Proteome of exosomes released by imatinib-sensitive human K562 chronic myeloid leukemia cells (1 to 297 of 1190)

K562 is a human chronic myeloid leukemia cell line that carries the BCR-ABL fusion oncogene, whose constitutively active tyrosine kinase is the target of imatinib. Exosomes, small extracellular vesicles released by the cells, were isolated from the culture of the parental imatinib-sensitive line and their protein content was profiled by label-free mass spectrometry.

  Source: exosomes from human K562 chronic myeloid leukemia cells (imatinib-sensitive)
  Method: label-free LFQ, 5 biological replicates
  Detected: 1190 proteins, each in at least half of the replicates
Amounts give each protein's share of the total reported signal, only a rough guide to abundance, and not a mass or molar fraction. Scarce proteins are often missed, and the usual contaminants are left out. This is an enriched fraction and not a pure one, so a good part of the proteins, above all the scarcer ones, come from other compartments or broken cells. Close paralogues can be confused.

H4C1: 110000 ppm, usual location: nucleus and chromosome; H2BC12/H2BC12L: 69000 ppm, usual location: nucleus and chromosome; H2AC7: 43000 ppm, usual location: nucleus and chromosome; H3-3A/H3-5: 41000 ppm, usual location: nucleus and chromosome; ACTG1/ACTB: 31000 ppm, usual location: cytoplasm and cytoskeleton; H1-4/H1-3: 19000 ppm, usual location: nucleus and chromosome; CLTC: 16000 ppm, usual location: cytoplasmic vesicle membrane and membrane; TUBA4A: 14000 ppm, usual location: cytoplasm and cytoskeleton; HSPA8: 12000 ppm, usual location: cytoplasm and melanosome; HSP90AB1: 11000 ppm, usual location: cytoplasm and melanosome; MYH9: 9700 ppm, usual location: cytoplasm and cytoskeleton; GAPDH: 9300 ppm, usual location: cytoplasm and cytosol; PKM: 9000 ppm, usual location: cytoplasm and nucleus; RPS8: 9000 ppm, usual location: cytoplasm and membrane; TLN1: 8400 ppm, usual location: cell projection and ruffle membrane; FLNA: 7800 ppm, usual location: cytoplasm and cell cortex; RPS2: 6900 ppm, usual location: cytoplasm and nucleus; RPL7A: 6800 ppm, usual location: cytoplasm; RPL4: 6700 ppm, usual location: cytoplasm; CCT8: 6300 ppm, usual location: cytoplasm and cytoskeleton; FASN: 6100 ppm, usual location: cytoplasm and melanosome; CSE1L: 6100 ppm, detected in 4 of 5, usual location: cytoplasm and nucleus; H2BC11: 6100 ppm, usual location: nucleus and chromosome; RPL6: 6000 ppm, usual location: cytoplasm and cytosol.
TUBA1B: 5700 ppm, usual location: cytoplasm and cytoskeleton; PRKDC: 5600 ppm, usual location: nucleus and nucleolus; ENO1: 5300 ppm, usual location: cytoplasm and cell membrane; RPS9: 5300 ppm, usual location: cytoplasm and nucleus; EEF1A1P5/EEF1A1: 5300 ppm, usual location: cytoplasm; RPL18: 5200 ppm, usual location: cytoplasm and cytosol; RPS6: 5100 ppm, usual location: cytoplasm and nucleus; SLC1A5: 5100 ppm, usual location: cell membrane and melanosome; RPL7: 4900 ppm, usual location: cytoplasm; RPS27A/UBA52/UBB/…: 4900 ppm, usual location: cytoplasm and nucleus; CCT3: 4700 ppm, usual location: cytoplasm; TUBB4B: 4700 ppm, usual location: cytoplasm and cytoskeleton; BSG: 4400 ppm, usual location: melanosome and cell membrane; TFRC: 4100 ppm, usual location: cell membrane and melanosome; TCP1: 4000 ppm, usual location: cytoplasm and cytosol; MSN: 3800 ppm, usual location: cell membrane and cytoplasm; SLC3A2: 3800 ppm, usual location: apical cell membrane and cell membrane; HSPA1B/HSPA1A: 3800 ppm, usual location: cytoplasm and cytoskeleton; RPL3: 3700 ppm, usual location: nucleus and nucleolus; RPS16: 3700 ppm, usual location: cytoplasm and nucleus; CCT6A: 3700 ppm, usual location: cytoplasm; CCT4: 3700 ppm, usual location: cytoplasm and melanosome; RPL8: 3600 ppm, usual location: cytoplasm; RAN: 3600 ppm, usual location: nucleus and cytoplasm.
PDCD6IP: 3500 ppm, usual location: cytoplasm and cytosol; EEF2: 3400 ppm, usual location: cytoplasm and nucleus; PPIA: 3400 ppm, usual location: cytoplasm and secreted; CCT7: 3200 ppm, usual location: cytoplasm; RPS11: 3100 ppm, usual location: cytoplasm and nucleus; EPB41L2: 3100 ppm, usual location: cytoplasm and cytoskeleton; RPS3A: 3100 ppm, usual location: cytoplasm and nucleus; RPL5: 3000 ppm, usual location: cytoplasm and nucleus; CCT2: 3000 ppm, usual location: cytoplasm; PGK1: 2800 ppm, usual location: cytoplasm and cytosol; ALDOA: 2800 ppm, usual location: cytoplasm and myofibril; CCT5: 2800 ppm, usual location: cytoplasm and cytoskeleton; RPS4X: 2700 ppm, usual location: cytoplasm and nucleus; RPL15: 2700 ppm, usual location: cytoplasm; SLC16A1: 2600 ppm, usual location: cell membrane and basolateral cell membrane; SRI: 2500 ppm, usual location: cytoplasm and sarcoplasmic reticulum membrane; DYNC1H1: 2500 ppm, usual location: cytoplasm and cytoskeleton; RELN: 2400 ppm, usual location: secreted and extracellular space; TUBB: 2400 ppm, usual location: cytoplasm and cytoskeleton; ATP1A1: 2400 ppm, usual location: cell membrane and basolateral cell membrane; RPS26/RPS26P11: 2300 ppm, usual location: cytoplasm and cytosol; TPP2: 2200 ppm, usual location: cytoplasm and nucleus; RPL17: 2200 ppm, usual location: cytoplasm; MYH10: 2100 ppm, usual location: cell projection and lamellipodium.
EPRS1: 2000 ppm, usual location: cytoplasm and cytosol; RPL13: 2000 ppm, usual location: cytoplasm; PHGDH: 2000 ppm; SNRNP70: 1900 ppm, usual location: nucleus and nucleoplasm; YWHAZ: 1900 ppm, usual location: cytoplasm and melanosome; RPL18A: 1900 ppm, usual location: cytoplasm; HNRNPU: 1900 ppm, usual location: nucleus and chromosome; RPS25: 1900 ppm, usual location: cytoplasm; RPL27A: 1800 ppm, usual location: cytoplasm; RPL27: 1800 ppm, usual location: cytoplasm and cytosol; XRCC6: 1800 ppm, usual location: nucleus and chromosome; SARS1: 1800 ppm, usual location: cytoplasm and nucleus; HSP90AA1: 1700 ppm, usual location: nucleus and cytoplasm; H2AC4/H2AC25: 1700 ppm, usual location: nucleus and chromosome; RPS3: 1700 ppm, usual location: cytoplasm and nucleus; RPL13A: 1700 ppm, usual location: cytoplasm; RPSA: 1700 ppm, usual location: cell membrane and cytoplasm; RAP1B/RAP1BL: 1700 ppm, usual location: cell membrane and cytoplasm; CLIC1: 1700 ppm, usual location: nucleus and cytoplasm; SRP72: 1700 ppm, usual location: cytoplasm and endoplasmic reticulum; ACTN4: 1700 ppm, usual location: nucleus and cytoplasm; ANXA6: 1600 ppm, usual location: cytoplasm and melanosome; CLTA: 1600 ppm, usual location: cytoplasmic vesicle membrane and membrane; RPL19: 1500 ppm, usual location: cytoplasm.
MFGE8: 1500 ppm, usual location: membrane and secreted; FSCN1: 1500 ppm, usual location: cytoplasm and cytosol; DHX9: 1400 ppm, usual location: nucleus and nucleoplasm; PARP1: 1400 ppm, usual location: chromosome and nucleus; RPS23: 1400 ppm, usual location: cytoplasm and cytosol; HNRNPR: 1400 ppm, usual location: nucleus and microsome; H2AZ2/H2AZ1: 1400 ppm, usual location: nucleus and chromosome; RPL10A: 1400 ppm, usual location: cytoplasm; AHCY: 1400 ppm, usual location: cytoplasm and melanosome; NPM1: 1400 ppm, usual location: nucleus and nucleolus; HSPB1: 1400 ppm, usual location: cytoplasm and nucleus; LAMA5: 1300 ppm, usual location: secreted and extracellular space; ITGB3: 1300 ppm, usual location: cell membrane and cell projection; FLOT1: 1300 ppm, usual location: cell membrane and endosome; GNAI3: 1300 ppm, usual location: cytoplasm and cell membrane; CFL1: 1300 ppm, usual location: nucleus and cytoplasm; RPL14: 1300 ppm, usual location: cytoplasm; RPL32: 1300 ppm, usual location: cytoplasm; PTGFRN: 1200 ppm, usual location: endoplasmic reticulum and Golgi; RPL10: 1200 ppm, usual location: cytoplasm; XRCC5: 1200 ppm, usual location: nucleus and nucleolus; RPL28: 1200 ppm, usual location: cytoplasm; CALM3/CALM2/CALM1: 1200 ppm, usual location: cytoplasm and cytoskeleton; RPS18: 1200 ppm, usual location: cytoplasm.
LDHB: 1200 ppm, usual location: cytoplasm and mitochondrion; ANXA2/ANXA2P2: 1200 ppm, usual location: secreted and extracellular space; EEF1G: 1100 ppm; MACROH2A1: 1100 ppm, usual location: nucleus and chromosome; WDR1: 1100 ppm, usual location: cytoplasm and cytoskeleton; SNRPD1: 1100 ppm, usual location: cytoplasm and cytosol; ATIC: 1100 ppm, usual location: cytoplasm and cytosol; IARS1: 1100 ppm, usual location: cytoplasm and cytosol; ANXA1: 1100 ppm, usual location: nucleus and cytoplasm; FTH1: 1100 ppm, usual location: cytoplasm and lysosome; SF3B1: 1100 ppm, usual location: nucleus; MTHFD1: 1000 ppm, usual location: cytoplasm; PYGL: 1000 ppm, usual location: cytoplasm and cytosol; DARS1: 1000 ppm, usual location: cytoplasm and cytosol; GSTP1: 1000 ppm, usual location: cytoplasm and mitochondrion; LDHA: 1000 ppm, usual location: cytoplasm; DDX17: 990 ppm, usual location: nucleus and nucleolus; RAC1/RAC3: 980 ppm, usual location: cell membrane and melanosome; ANXA11: 980 ppm, usual location: cytoplasm and melanosome; RPL22: 970 ppm, usual location: cytoplasm; RPL34: 960 ppm, usual location: cytoplasm and cytosol; TOP1: 960 ppm, usual location: nucleus and nucleolus; VGF: 960 ppm, usual location: secreted and cytoplasmic vesicle; LAMC1: 940 ppm, usual location: secreted and extracellular space.
EIF4A1: 930 ppm, usual location: cytoplasm and perinuclear region; SLC2A1: 930 ppm, usual location: cell membrane and melanosome; RANBP1: 920 ppm; YBX1: 890 ppm, usual location: cytoplasm and nucleus; STOM: 890 ppm, usual location: cell membrane and cytoplasm; UBA1: 850 ppm, usual location: cytoplasm and mitochondrion; DDX5: 840 ppm, usual location: nucleus and nucleolus; PFN1: 840 ppm, usual location: cytoplasm and cytoskeleton; RPS13: 830 ppm, usual location: cytoplasm and nucleus; ICAM1: 830 ppm, usual location: membrane; RPL21: 820 ppm, usual location: cytoplasm and cytosol; HSPA5: 820 ppm, usual location: endoplasmic reticulum and melanosome; TFPI: 820 ppm, usual location: secreted and microsome membrane; RSL1D1: 810 ppm, usual location: nucleus and nucleolus; SND1: 810 ppm, usual location: cytoplasm and nucleus; RPL30: 810 ppm, usual location: cytoplasm; SDCBP: 810 ppm, usual location: cell junction and focal adhesion; PRDX1: 800 ppm, usual location: cytoplasm and melanosome; H1-5: 800 ppm, usual location: nucleus and chromosome; RPS14: 800 ppm, usual location: cytoplasm and nucleus; NCL: 790 ppm, usual location: nucleus and nucleolus; RACK1: 790 ppm, usual location: cell membrane and cytoplasm; RPL26: 780 ppm, usual location: cytoplasm; RPL35: 780 ppm, usual location: cytoplasm.
DDX21: 780 ppm, usual location: nucleus and nucleolus; LRP1: 770 ppm, usual location: cell membrane and membrane; NARS1: 760 ppm, usual location: cytoplasm; YWHAE: 760 ppm, usual location: nucleus and cytoplasm; MARS1: 740 ppm, usual location: cytoplasm and cytosol; GNB1: 740 ppm; SCAMP3: 740 ppm, usual location: membrane; RPL35A: 730 ppm, usual location: cytoplasm; LAMB1: 720 ppm, usual location: secreted and extracellular space; GP1BB: 710 ppm, usual location: membrane; ILK: 700 ppm, usual location: cell junction and focal adhesion; RPL24: 690 ppm, usual location: cytoplasm; ANXA5: 690 ppm; COPA: 690 ppm, usual location: cytoplasm and Golgi; SSB: 690 ppm, usual location: nucleus; PA2G4: 690 ppm, usual location: cytoplasm and nucleus; BANF1: 690 ppm, usual location: nucleus and chromosome; SRSF3: 690 ppm, usual location: nucleus and cytoplasm; RAB7A: 680 ppm, usual location: cytoplasmic vesicle and phagosome membrane; HNRNPA1/HNRNPA1L2: 680 ppm, usual location: nucleus and cytoplasm; RPL29: 680 ppm, usual location: cytoplasm; RPL12: 670 ppm, usual location: cytoplasm; RDX: 660 ppm, usual location: cell membrane and cytoplasm; ITM2A: 650 ppm, usual location: membrane.
LARS1: 650 ppm, usual location: cytoplasm; IQGAP1: 640 ppm, usual location: cell membrane and nucleus; FERMT3: 640 ppm, detected in 4 of 5, usual location: cell projection and podosome; PGAM1: 640 ppm; TPI1: 640 ppm, usual location: cytoplasm; ACLY: 640 ppm, usual location: cytoplasm and cytosol; VARS1: 630 ppm; RPS20: 630 ppm, usual location: cytoplasm; HSPD1: 620 ppm, usual location: mitochondrion; HNRNPK: 620 ppm, usual location: cytoplasm and nucleus; ASNS: 610 ppm; RPS27: 610 ppm, usual location: cytoplasm and nucleus; RPLP2: 610 ppm; PRPF8: 610 ppm, usual location: nucleus; CSNK2A1/CSNK2A3: 610 ppm, usual location: nucleus; MYL6: 610 ppm; EHD1: 590 ppm, usual location: recycling endosome membrane and early endosome membrane; LSR: 580 ppm, usual location: cell membrane and cell junction; MAPRE2: 580 ppm, usual location: cytoplasm and cytoskeleton; SNRNP200: 580 ppm, usual location: nucleus; LYN: 570 ppm, usual location: cell membrane and nucleus; COL6A1: 570 ppm, usual location: secreted and extracellular space; MAPK1: 570 ppm, usual location: cytoplasm and cytoskeleton; FARSB: 560 ppm, usual location: cytoplasm.
VCL: 560 ppm, usual location: cell membrane and cell junction; RPL23A: 560 ppm, usual location: cytoplasm and nucleus; PSMD11: 560 ppm, usual location: nucleus and cytoplasm; CDC42: 550 ppm, usual location: cell membrane and cytoplasm; RAB11B/RAB11A: 550 ppm, usual location: recycling endosome membrane and cytoplasmic vesicle; ATP5F1A: 550 ppm, usual location: mitochondrion and cell membrane; EPB41: 540 ppm, usual location: cytoplasm and cytoskeleton; CD81: 530 ppm, usual location: cell membrane and basolateral cell membrane; HNRNPL: 530 ppm, usual location: nucleus and nucleoplasm; PSMD2: 530 ppm; PCBP1: 520 ppm, usual location: nucleus and cytoplasm; PRPF19: 510 ppm, usual location: nucleus and nucleoplasm; PSMD3: 510 ppm; RPS5: 510 ppm, usual location: cytoplasm and nucleus; HSP90B1: 510 ppm, usual location: endoplasmic reticulum and sarcoplasmic reticulum lumen; RUVBL1: 500 ppm, usual location: nucleus and nucleoplasm; DNM2: 500 ppm, usual location: cytoplasm and cytoskeleton; RAB1A: 490 ppm, usual location: Golgi and endoplasmic reticulum; EIF2S3/EIF2S3B: 490 ppm, usual location: cytoplasm and cytosol; VIM: 490 ppm, usual location: cytoplasm and cytoskeleton; STIP1: 480 ppm, usual location: cytoplasm and nucleus; MDH2: 480 ppm, usual location: mitochondrion; FLOT2: 480 ppm, usual location: cell membrane and membrane; PSMC2: 480 ppm, usual location: cytoplasm.
HNRNPC/HNRNPCL1/HNRNPCL2/…: 480 ppm, usual location: nucleus; SLC2A3/SLC2A14: 480 ppm, usual location: cell membrane and perikaryon; SEC22B: 470 ppm, detected in 4 of 5, usual location: endoplasmic reticulum and Golgi; EIF3A: 470 ppm, usual location: cytoplasm; RPL11: 470 ppm, usual location: nucleus and nucleolus; SRSF1: 460 ppm, usual location: cytoplasm and nucleus; RUVBL2: 460 ppm, usual location: nucleus and nucleoplasm; ATP1B3: 460 ppm, usual location: apical cell membrane and basolateral cell membrane; CD59: 460 ppm, usual location: cell membrane and secreted; VCP: 460 ppm, usual location: cytoplasm and cytosol; ATP5F1B: 460 ppm, usual location: mitochondrion; DLAT: 450 ppm, usual location: mitochondrion; GNB2: 450 ppm, usual location: cytoplasm and perinuclear region; PABPC1/PABPC3: 450 ppm, usual location: cytoplasm and stress granule; GANAB: 440 ppm, usual location: endoplasmic reticulum and Golgi; RHOG: 440 ppm, usual location: cell membrane; RPL23: 440 ppm, usual location: cytoplasm; GDF15: 440 ppm, usual location: secreted; EZR: 440 ppm, usual location: apical cell membrane and cell projection; AARS1: 430 ppm, usual location: cytoplasm and nucleus; PRDX6: 430 ppm, usual location: cytoplasm and lysosome; HSPA6/HSPA7: 420 ppm, detected in 3 of 5; PIP4K2A: 420 ppm, usual location: cell membrane and nucleus; RPLP0/RPLP0P6: 420 ppm, usual location: nucleus and cytoplasm.
CKB: 420 ppm, usual location: cytoplasm and cytosol; LIMS1/LIMS2: 420 ppm, usual location: cell junction and focal adhesion; ITGB1: 420 ppm, usual location: cell membrane and cell projection; PGD: 410 ppm, usual location: cytoplasm; F11R: 410 ppm, usual location: cell junction and tight junction; YES1: 410 ppm, usual location: cell membrane and cytoplasm; YWHAQ: 410 ppm, usual location: cytoplasm; NAA15: 400 ppm, usual location: cytoplasm and nucleus; NAP1L4: 400 ppm, usual location: nucleus and cytoplasm; FBL: 400 ppm, usual location: nucleus and nucleolus; F13A1: 400 ppm, detected in 4 of 5, usual location: cytoplasm and secreted; CORO1C: 400 ppm, usual location: cell membrane and cell projection; NHERF1: 390 ppm, usual location: cytoplasm and apical cell membrane; CORO1A: 390 ppm, usual location: cytoplasm and cytoskeleton; HNRNPA2B1: 390 ppm, usual location: nucleus and nucleoplasm; SEPTIN7: 390 ppm, usual location: cytoplasm and chromosome; IST1: 390 ppm, usual location: cytoplasmic vesicle and cytoplasm; RCC2: 390 ppm, usual location: nucleus and nucleolus; BLVRB: 390 ppm, usual location: cytoplasm; ATP6V1B2: 390 ppm, usual location: apical cell membrane and melanosome; TARS1: 390 ppm, usual location: cytoplasm; PLD3: 390 ppm, usual location: endoplasmic reticulum and lysosome; PTGES3: 390 ppm, usual location: cytoplasm; ADAM10: 380 ppm, usual location: cell membrane and Golgi.
RARS1: 380 ppm, usual location: cytoplasm and cytosol; EML2: 380 ppm, usual location: cytoplasm and cytoskeleton; APRT: 380 ppm, usual location: cytoplasm; PARK7: 380 ppm, usual location: cell membrane and cytoplasm; SSBP1: 380 ppm, usual location: mitochondrion; PSMD1: 380 ppm; GNAI2: 370 ppm, usual location: cytoplasm and cytoskeleton; GARS1: 370 ppm, usual location: cytoplasm and cell projection; THBS4: 370 ppm, usual location: endoplasmic reticulum and sarcoplasmic reticulum.

Histones rank at the top, followed by cytoskeletal proteins, chaperones, clathrin and many ribosomal proteins. Such co-isolated nuclear and cytosolic material is common in vesicle preparations. Surface transporters and receptors typical of K562-derived vesicles, such as transferrin receptor, basigin and the SLC3A2–SLC1A5 amino acid transport system, are also prominent.